Title: hnrnpl – Heterogeneous nuclear ribonucleoprotein L in Danio rerio [Q7ZW09]

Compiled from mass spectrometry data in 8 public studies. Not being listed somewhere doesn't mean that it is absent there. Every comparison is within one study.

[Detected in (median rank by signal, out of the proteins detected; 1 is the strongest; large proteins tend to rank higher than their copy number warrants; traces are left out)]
PAC2 cells — rank 420 of 6400 (1 study)
larva — rank 550 of 6000 (1 study)
embryo — rank 400 of 1500 (3 studies, 250 to 1000)
endothelial cells — rank 540 of 2000 (1 study)
eye — rank 810 of 2700 (1 study)
liver — rank 1300 of 5200 (1 study)